QDPR – Quinoid dihydropteridine reductase, Equus caballus

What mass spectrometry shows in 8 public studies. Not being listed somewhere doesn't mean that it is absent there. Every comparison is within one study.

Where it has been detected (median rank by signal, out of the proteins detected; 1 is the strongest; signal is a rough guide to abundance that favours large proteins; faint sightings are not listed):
• endometrium | rank 280 of 2000 (1 study)
• right atrium | rank 490 of 3900 (2 studies, 420 to 560)
• left atrium | rank 460 of 3100 (3 studies, 410 to 540)
• dental pulp | rank 260 of 880 (1 study)
• right ventricle | rank 640 of 4600 (1 study)
• left ventricle | rank 570 of 3600 (2 studies, 450 to 680)
• articular cartilage | rank 760 of 3000 (1 study)
• superficial digital flexor tendon | rank 1100 of 4600 (1 study)
• deep digital flexor tendon | rank 1100 of 3900 (1 study)
• common digital extensor tendon | rank 1100 of 3800 (1 study)
• myofibroblasts | rank 1100 of 3200 (1 study)